Title: PPM1B (protein-serine/threonine phosphatase), Equus caballus [A0A3Q2I576]

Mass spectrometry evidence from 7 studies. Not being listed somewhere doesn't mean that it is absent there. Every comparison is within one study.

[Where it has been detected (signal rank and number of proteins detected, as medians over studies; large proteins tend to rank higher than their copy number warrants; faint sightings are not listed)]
left ventricle: rank 1200 of 3600 (2 studies, 1100 to 1200)
right ventricle: rank 1300 of 4600 (1 study)
myofibroblasts: rank 1100 of 3200 (1 study)
superficial digital flexor tendon: rank 1400 of 4600 (1 study)
right atrium: rank 1400 of 3900 (2 studies)
left atrium: rank 1400 of 3100 (3 studies, 800 to 1500)
endometrium: rank 1200 of 2000 (1 study)
deep digital flexor tendon: rank 1700 of 3900 (1 study)
common digital extensor tendon: rank 1800 of 3800 (1 study)
articular cartilage: rank 1900 of 3000 (1 study)